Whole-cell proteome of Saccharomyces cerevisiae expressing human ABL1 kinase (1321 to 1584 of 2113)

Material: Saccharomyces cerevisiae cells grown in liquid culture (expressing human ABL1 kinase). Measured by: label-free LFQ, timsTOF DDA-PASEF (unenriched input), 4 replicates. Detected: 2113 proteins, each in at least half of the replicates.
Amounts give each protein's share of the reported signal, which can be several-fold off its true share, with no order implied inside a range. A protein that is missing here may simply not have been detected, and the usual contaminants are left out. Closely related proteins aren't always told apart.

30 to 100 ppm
- ATPase family gene 2 protein (AFG2) [P32794]
- Mitochondrial inner membrane m-AAA protease component YTA10 (AFG3) [P39925]
- Altered inheritance of mitochondria protein 18, mitochondrial (AIM18) [P38884]
- Serine/threonine-protein kinase AKL1 (AKL1) [P38080]
- Aldehyde dehydrogenase [NAD(P)+] 2 (ALD3) [P54114]
- Lysophospholipid acyltransferase (ALE1) [Q08548]
- Arrestin-related trafficking adapter 3 (ALY2) [P47029]
- Alpha-mannosidase (AMS1) [P22855]
- Actin patches distal protein 1 (APD1) [P38281]
- AP-3 complex subunit beta (APL6) [P46682]
- Apurinic-apyrimidinic endonuclease 1 (APN1) [P22936]
- D-arabinose 1-dehydrogenase (ARA2) [Q04212]
- Actin-related protein 2/3 complex subunit 1 (ARC40) [P38328]
- Transaminated amino acid decarboxylase (ARO10) [Q06408]
- Serine/threonine-protein kinase ATG1 (ATG1) [P53104]
- Autophagy-related protein 3 (ATG3) [P40344]
- Late secretory pathway protein AVL9 (AVL9) [Q12500]
- GTPase-activating protein BEM2/IPL2 (BEM2) [P39960]
- Protein BFR2 (BFR2) [Q06631]
- Biotin--protein ligase (BPL1) [P48445]
- E3 ubiquitin-protein ligase BRE1 (BRE1) [Q07457]
- Bud site selection protein 3 (BUD3) [P25558]
- Bud site selection protein 6 (BUD6) [P41697]
- Protein BZZ1 (BZZ1) [P38822]
- CCR4-associated factor 4 (CAF4) [P36130]
- Arginase (CAR1) [P00812]
- DNA ligase 1 (CDC9) [P04819]
- 3-oxoacyl-[acyl-carrier-protein] synthase homolog (CEM1) [P39525]
- Chitin synthase 1 (CHS1) [P08004]
- Chitin biosynthesis protein CHS5 (CHS5) [Q12114]
- Conserved oligomeric Golgi complex subunit 1 (COG1) [P53079]
- Conserved oligomeric Golgi complex subunit 6 (COG6) [P53959]
- Cytochrome c oxidase subunit 2 (COX2) [P00410]
- Cytochrome c oxidase subunit 5B, mitochondrial (COX5B) [P00425]
- Peptidyl-prolyl cis-trans isomerase D (CPR5) [P35176]
- Importin alpha re-exporter (CSE1) [P33307]
- ATF/CREB activator 2 (CST6) [P40535]
- Tricarboxylate transport protein (CTP1) [P38152]
- RNA polymerase-associated protein CTR9 (CTR9) [P89105]
- Coupling of ubiquitin conjugation to ER degradation protein 1 (CUE1) [P38428]
- Mannosyl-oligosaccharide glucosidase (CWH41) [P53008]
- Adenylate cyclase (CYR1) [P08678]
- DnaJ-like protein 1 (DJP1) [P40564]
- Phospholipid-transporting ATPase DNF1 (DNF1) [P32660]
- Protein DOP1 (DOP1) [Q03921]
- Peroxiredoxin DOT5 (DOT5) [P40553]
- Fe-S cluster assembly protein DRE2 (DRE2) [P36152]
- tRNA-dihydrouridine(47) synthase [NAD(P)(+)] (DUS3) [Q06053]
- rRNA-processing protein EBP2 (EBP2) [P36049]
- Protein ECM19 (ECM19) [Q06011]
- rRNA-processing protein EFG1 (EFG1) [Q3E705]
- Protein EGT2 (EGT2) [P42835]
- Elongator complex protein 2 (ELP2) [P42935]
- ER membrane protein complex subunit 1 (EMC1) [P25574]
- Essential for maintenance of the cell wall protein 1 (EMW1) [P42842]
- Essential nuclear protein 1 (ENP1) [P38333]
- Silent chromatin protein ESC1 (ESC1) [Q03661]
- Glucan 1,3-beta-glucosidase 2 (EXG2) [P52911]
- Exocyst complex component EXO84 (EXO84) [P38261]
- Fructose-2,6-bisphosphatase (FBP26) [P32604]
- rRNA-processing protein FCF2 (FCF2) [Q12035]
- 1,3-beta-glucan synthase component FKS1 (FKS1) [P38631]
- Oxaloacetate tautomerase FMP41, mitochondrial (FMP41) [P53889]
- Glutamate decarboxylase (GAD1) [Q04792]
- SNF1 protein kinase subunit beta-3 (GAL83) [Q04739]
- Probable 1,3-beta-glucanosyltransferase GAS3 (GAS3) [Q03655]
- Guanosine-diphosphatase (GDA1) [P32621]
- Golgi to ER traffic protein 4 (GET4) [Q12125]
- ADP-ribosylation factor-binding protein GGA1 (GGA1) [Q06336]
- Prefoldin subunit 2 (GIM4) [P40005]
- mRNA export factor GLE2 (GLE2) [P40066]
- Glutathione reductase (GLR1) [P41921]
- Protein GTS1 (GTS1) [P40956]
- ATP-dependent RNA helicase HAS1 (HAS1) [Q03532]
- E3 ubiquitin-protein ligase HEL2 (HEL2) [Q05580]
- Oxygen-dependent coproporphyrinogen-III oxidase (HEM13) [P11353]
- Delta-aminolevulinic acid dehydratase (HEM2) [P05373]
- HMG2-induced ER-remodeling protein 1 (HER1) [Q12276]
- Mitogen-activated protein kinase HOG1 (HOG1) [P32485]
- Serine/arginine (SR)-type shuttling mRNA binding protein HRB1 (HRB1) [P38922]
- Casein kinase I homolog HRR25 (HRR25) [P29295]
- Low-affinity glucose transporter HXT3 (HXT3) [P32466]
- Isocitrate lyase (ICL1) [P28240]
- Intermediate cleaving peptidase 55 (ICP55) [P40051]
- Very-long-chain 3-oxoacyl-CoA reductase (IFA38) [P38286]
- mRNA stability protein IGO2 (IGO2) [Q9P305]
- ISWI one complex protein 2 (IOC2) [Q12072]
- ISWI chromatin-remodeling complex ATPase ISW1 (ISW1) [P38144]
- Protein IVY1 (IVY1) [Q04934]
- Importin subunit beta-2 (KAP104) [P38217]
- Killer toxin-resistance protein 5 (KRE5) [P22023]
- Proline-rich protein LAS17 (LAS17) [Q12446]
- Sphingoid long chain base kinase 4 (LCB4) [Q12246]
- Lipoyl synthase, mitochondrial (LIP5) [P32875]
- Endoplasmic reticulum junction formation protein lunapark (LNP1) [P38878]
- 60S ribosomal subunit assembly/export protein LOC1 (LOC1) [P43586]
- LAS seventeen-binding protein 5 (LSB5) [P25369]
- Protein LSM12 (LSM12) [P38828]
- LSM complex subunit LSM4 (LSM4) [P40070]
- LSM complex subunit LSM6 (LSM6) [Q06406]
- Protein MAM3 (MAM3) [Q12296]
- DNA replication licensing factor MCM3 (MCM3) [P24279]
- DNA replication licensing factor MCM4 (MCM4) [P30665]
- DNA replication licensing factor MCM6 (MCM6) [P53091]
- DNA replication licensing factor MCM7 (MCM7) [P38132]
- ATP-dependent clpX-like chaperone, mitochondrial (MCX1) [P38323]
- GTPase-activating protein GYP2 (MDR1) [P53258]
- Elongation factor G, mitochondrial (MEF1) [P25039]
- Mitochondrial intermembrane space import and assembly protein 40 (MIA40) [P36046]
- Regulatory protein MIG1 (MIG1) [P27705]
- Protein MLP2 (MLP2) [P40457]
- DBF2 kinase activator protein MOB1 (MOB1) [P40484]
- Transcriptional activator/repressor MOT3 (MOT3) [P54785]
- Protein MPE1 (MPE1) [P35728]
- RNA-binding protein MRN1 (MRN1) [Q08925]
- Large ribosomal subunit protein uL1m (MRPL1) [Q04599]
- Large ribosomal subunit protein uL10m (MRPL11) [P36521]
- Large ribosomal subunit protein uL30m (MRPL33) [P20084]
- Small ribosomal subunit protein uS17m (MRPS17) [Q03246]
- Small ribosomal subunit protein uS5m (MRPS5) [P33759]
- Meiotic sister-chromatid recombination protein 3 (MSC3) [Q05812]
- Outer mitochondrial transmembrane helix translocase (MSP1) [P28737]
- ATP-dependent RNA helicase MSS116, mitochondrial (MSS116) [P15424]
- mRNA transport regulator MTR2 (MTR2) [P34232]
- Protein MUK1 (MUK1) [Q02866]
- Myosin-1 (MYO1) [P08964]
- NET1-associated nuclear protein 1 (NAN1) [Q02931]
- Probable 26S proteasome regulatory subunit p28 (NAS6) [P50086]
- Protein NBA1 (NBA1) [Q08229]
- Phospholipid-transporting ATPase NEO1 (NEO1) [P40527]
- H/ACA ribonucleoprotein complex subunit NHP2 (NHP2) [P32495]
- NGG1-interacting factor 3 (NIF3) [P53081]
- NAD(P)H-hydrate epimerase (NNR1) [P40165]
- Nucleolar GTP-binding protein 2 (NOG2) [P53742]
- Nucleolar protein 4 (NOP4) [P37838]
- Nucleolar protein 9 (NOP9) [P47077]
- Nucleoporin NUP57 (NUP57) [P48837]
- Nucleus-vacuole junction protein 2 (NVJ2) [Q06833]
- Putative tyrosine-protein phosphatase OCA1 (OCA1) [P50946]
- Ubiquitin thioesterase OTU1 (OTU1) [P43558]
- Poly(A) polymerase (PAP1) [P29468]
- Protein PBP4 (PBP4) [Q07362]
- Pleiotropic ABC efflux transporter of multiple drugs (PDR5) [P33302]
- E3 ubiquitin-protein ligase PEP5 (PEP5) [P12868]
- Peroxisomal membrane protein PEX30 (PEX30) [Q06169]
- Prefoldin subunit 1 (PFD1) [P46988]
- 4-nitrophenylphosphatase (PHO13) [P19881]
- Glutamine sensor PIB2 (PIB2) [P53191]
- Protein interacting with Hsp90 1 (PIH1) [P38768]
- Phosphatidylinositol 4-kinase PIK1 (PIK1) [P39104]
- [PSI+] inducibility protein 3 (PIN3) [Q06449]
- Dolichyl-phosphate-mannose--protein mannosyltransferase 1 (PMT1) [P33775]
- Proteasome chaperone 4 (POC4) [Q12245]
- NADH kinase POS5, mitochondrial (POS5) [Q06892]
- Serine/threonine-protein phosphatase T (PPT1) [P53043]
- DNA primase small subunit (PRI1) [P10363]
- Serine/threonine-protein kinase PRR1 (PRR1) [P28708]
- Protein PSP1 (PSP1) [P50896]
- Protein PSP2 (PSP2) [P50109]
- Protein phosphatase 2C homolog 3 (PTC3) [P34221]
- [Pyruvate dehydrogenase [acetyl-transferring]]-phosphatase 1, mitochondrial (PTC5) [Q12511]
- Pumilio homology domain family member 6 (PUF6) [Q04373]
- Ribosome-interacting GTPase 1 (RBG1) [P39729]
- Respiratory supercomplex factor 1, mitochondrial (RCF1) [Q03713]
- Resistance to glucose repression protein 1 (REG1) [Q00816]
- Cytoplasmic 60S subunit biogenesis factor REH1 (REH1) [Q06709]
- Coatomer subunit delta (RET2) [P43621]
- Replication factor C subunit 3 (RFC3) [P38629]
- RNA-binding protein RMD9, mitochondrial (RMD9) [P53140]
- DNA-directed RNA polymerase II subunit RPB3 (RPB3) [P16370]
- DNA-directed RNA polymerase II subunit RPB4 (RPB4) [P20433]
- DNA-directed RNA polymerase III subunit RPC6 (RPC34) [P32910]
- DNA-directed RNA polymerase III subunit RPC4 (RPC53) [P25441]
- Large ribosomal subunit protein eL21B (RPL21B) [Q12672]
- Large ribosomal subunit protein eL24B (RPL24B) [P24000]
- Large ribosomal subunit protein eL37A (RPL37A) [P49166]
- Large ribosomal subunit protein eL39 (RPL39) [P04650]
- Small ribosomal subunit protein eS30B (RPS30B/RPS30A) [P0CX34]
- ATP-dependent rRNA helicase RRP3 (RRP3) [P38712]
- Exosome complex component RRP4 (RRP4) [P38792]
- Chromatin structure-remodeling complex protein RSC3 (RSC3) [Q06639]
- Retrograde regulation protein 3 (RTG3) [P38165]
- RNA polymerase II subunit B1 CTD phosphatase RTR1 (RTR1) [P40084]
- Regulator of Ty1 transposition protein 103 (RTT103) [Q05543]
- GRIP domain-containing protein RUD3 (RUD3) [Q12234]
- S-adenosylmethionine permease SAM3 (SAM3) [Q08986]
- Something about silencing protein 10 (SAS10) [Q12136]
- Serine/threonine-protein kinase SCH9 (SCH9) [P11792]
- Exocyst complex component SEC5 (SEC5) [P89102]
- Exocyst complex component SEC8 (SEC8) [P32855]
- Protein transport protein SEC9 (SEC9) [P40357]
- Phosphoserine phosphatase (SER2) [P42941]
- SED5-binding protein 3 (SFB3) [P38810]
- Transcriptional regulatory protein SIN3 (SIN3) [P22579]
- Phosphopantothenoylcysteine decarboxylase subunit SIS2 (SIS2) [P36024]
- Chitin synthase regulator SKT5 (SKT5) [P34226]
- Serine/threonine-protein kinase SKY1 (SKY1) [Q03656]
- Protein SLM4 (SLM4) [P38247]
- Structural maintenance of chromosomes protein 3 (SMC3) [P47037]
- Small nuclear ribonucleoprotein F (SMX3) [P54999]
- Kinesin-related protein SMY1 (SMY1) [P32364]
- Protein SMY2 (SMY2) [P32909]
- Synaptobrevin homolog 2 (SNC2) [P33328]
- Pre-mRNA-splicing factor SNU114 (SNU114) [P36048]
- Protein SOK2 (SOK2) [P53438]
- Protein SRN2 (SRN2) [Q99176]
- Importin subunit alpha (SRP1) [Q02821]
- Signal recognition particle receptor subunit alpha homolog (SRP101) [P32916]
- Protein SSD1 (SSD1) [P24276]
- ATPase-stabilizing factor 15 kDa protein (STF2) [P16965]
- Nuclear protein STH1/NPS1 (STH1) [P32597]
- Dolichyl-diphosphooligosaccharide--protein glycosyltransferase subunit STT3 (STT3) [P39007]
- Protein STU2 (STU2) [P46675]
- Suppressor of mar1-1 protein (SUM1) [P46676]
- Auxilin-like clathrin uncoating factor SWA2 (SWA2) [Q06677]
- SAGA complex/transcription factor TFIID complex subunit TAF10 (TAF10) [Q12030]
- SAGA complex/transcription factor TFIID complex subunit TAF5 (TAF5) [P38129]
- Probable ATP-dependent kinase TDA10 (TDA10) [P42938]
- General transcription and DNA repair factor IIH subunit TFB1 (TFB1) [P32776]
- Eukaryotic translation initiation factor 1A (TIF11) [P38912]
- Eukaryotic initiation factor 4F subunit p130 (TIF4632) [P39936]
- Mitochondrial import inner membrane translocase subunit TIM54 (TIM54) [P47045]
- Translation machinery-associated protein 64 (TMA64) [Q04600]
- Mitochondrial import receptor subunit TOM20 (TOM20) [P35180]
- DNA topoisomerase 2 (TOP2) [P06786]
- Trafficking protein particle complex subunit 31 (TRS31) [Q03337]
- 20S rRNA accumulation protein 4 (TSR4) [P25040]
- Transposon Ty1-GR1 Gag polyprotein (TY1A-GR1/TY1A-ML2/TY1A-LR3/…) [Q12085]
- Ubiquitin-activating enzyme E1-like (UBA2) [P52488]
- Ubiquitin carboxyl-terminal hydrolase 14 (UBP14) [P38237]
- E3 ubiquitin-protein ligase UBR1 (UBR1) [P19812]
- Dihydroorotase (URA4) [P20051]
- U3 small nucleolar RNA-associated protein 4 (UTP4) [Q06679]
- U3 small nucleolar RNA-associated protein 8 (UTP8) [P53276]
- Vacuolar morphogenesis protein 7 (VAM7) [P32912]
- Mannan polymerase I complex VAN1 subunit (VAN1) [P23642]
- GID complex subunit 1 (VID30) [P53076]
- V-type proton ATPase subunit d (VMA6) [P32366]
- V-type proton ATPase subunit D (VMA8) [P32610]
- Vacuolar protein sorting-associated protein 74 (VPS74) [Q06385]
- Vacuolar basic amino acid transporter VSB1 (VSB1) [P53273]
- Vacuolar transporter chaperone 3 complex subunit 3 (VTC3) [Q02725]
- Dual specificity protein kinase YAK1 (YAK1) [P14680]
- Uncharacterized protein YBR225W (YBR225W) [P38321]
- CDC25-like phosphatase YCH1 (YCH1) [P42937]
- Casein kinase I homolog 1 (YCK1) [P23291]
- Casein kinase I homolog 2 (YCK2) [P23292]
- Uncharacterized protein YCR016W (YCR016W) [P25617]
- Uncharacterized protein YER034W (YER034W) [P40022]
- Endoplasmic reticulum transmembrane protein 1 (YET1) [P35723]
- Uncharacterized protein YFR016C (YFR016C) [P43597]
- Probable transcriptional regulatory protein HAH1 (YGR021W) [P53212]
- Uncharacterized protein YGR266W (YGR266W) [P53326]
- Uncharacterized protein YJR154W (YJR154W) [P47181]
- Uncharacterized protein YML079W (YML079W) [Q03629]
- Probable dipeptidyl peptidase 3 (YOL057W) [Q08225]
- Broad-specificity phosphatase YOR283W (YOR283W) [Q12040]
- Vacuolar cation-transporting ATPase YPK9 (YPK9) [Q12697]
- GTP-binding protein YPT32/YPT11 (YPT32) [P51996]
- Protein YRO2 (YRO2) [P38079]
- Subtilisin-like protease 3 (YSP3) [P25036]
- Mitochondrial inner membrane m-AAA protease component YTA12 (YTA12) [P40341]
- ATPase histone chaperone YTA7 (YTA7) [P40340]
- Probable quinone oxidoreductase (ZTA1) [P38230]